Title: DNA primase (prim1), Danio rerio [Q7ZUR8]

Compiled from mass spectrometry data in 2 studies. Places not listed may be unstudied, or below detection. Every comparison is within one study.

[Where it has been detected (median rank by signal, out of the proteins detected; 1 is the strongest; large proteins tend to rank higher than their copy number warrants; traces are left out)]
  PAC2 cells  rank 2900 of 6400 (1 study)
  larval trunk  rank 3700 of 6800 (1 study)

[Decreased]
  day 14 (stationary phase) vs day 8 (exponential phase) [zebrafish PAC2 embryonic cell line cultured cells]: 2× (n=4)
  day 28 (late stationary phase) vs day 4 (early exponential phase) [zebrafish PAC2 embryonic cell line cultured cells]: 3.3× (n=3)
  day 18 (early stationary phase) vs day 7 (mid-exponential phase) [zebrafish PAC2 embryonic cell line cultured cells]: 2.8× (n=3)